== Voltage-gated potassium channel subunit beta-2 (KCNAB2), Gallus gallus [A0A8V0ZHH6] ==

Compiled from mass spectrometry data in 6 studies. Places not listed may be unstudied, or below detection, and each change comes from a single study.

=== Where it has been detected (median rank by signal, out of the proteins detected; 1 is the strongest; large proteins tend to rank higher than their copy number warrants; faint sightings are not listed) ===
• DT40 cells: no. 1800 of 5100 (2 studies, 670 to 2800)
• midbrain: no. 3600 of 5800 (1 study)
• bursa of Fabricius (Gallus gallus with Reticuloendotheliosis virus): no. 3800 of 5600 (1 study)

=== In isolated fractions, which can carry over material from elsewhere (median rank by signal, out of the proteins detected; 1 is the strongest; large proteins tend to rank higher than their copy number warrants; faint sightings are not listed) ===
• DT40 cells, chromatin: no. 660 of 4200 (1 study)

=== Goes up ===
• day 6 vs day 1 of chondrogenic culture [chondrogenic micromass cultures from chicken embryonic limb bud chondroprogenitor cells]: 2× (n=3)

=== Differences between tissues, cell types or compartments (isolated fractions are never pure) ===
• migrasomes (trypsin) vs cell body [Gallus gallus embryo cells]: 1.4× higher (n=2)